## Arabidopsis thaliana RIQ1 (Wiskott-aldrich syndrome family protein, putative (DUF1118)) [Q9SD79]

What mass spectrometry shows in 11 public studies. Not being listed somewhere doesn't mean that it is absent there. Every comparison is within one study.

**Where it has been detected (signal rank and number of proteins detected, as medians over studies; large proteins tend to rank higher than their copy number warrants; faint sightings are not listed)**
* leaf — #430 of 1800 (6 studies, 63 to 820)
* seed — #2000 of 7800 (1 study)

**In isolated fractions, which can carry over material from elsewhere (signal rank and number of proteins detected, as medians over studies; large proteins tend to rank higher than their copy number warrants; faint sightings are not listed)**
* leaf, thylakoid membranes — #76 of 1600 (2 studies, 66 to 87)
* seed, polysomes — #1500 of 6400 (1 study)

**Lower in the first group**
* rosette leaves of 7-week-old Arabidopsis thaliana Col-0 plants grown in short days | gnat7 knockout vs wild type | 1.6-fold (n=4)
* seeds of Arabidopsis thaliana accession Cvi-0 | imbibed (48 h) vs after-ripened seeds, monosomal fraction | quantified only in Cvi AR mono (n=3)
* 6-day-old Arabidopsis thaliana gun1-102 mutant seedlings | lincomycin vs untreated, in gun1-102 mutant | quantified only in gun1 control (n=3)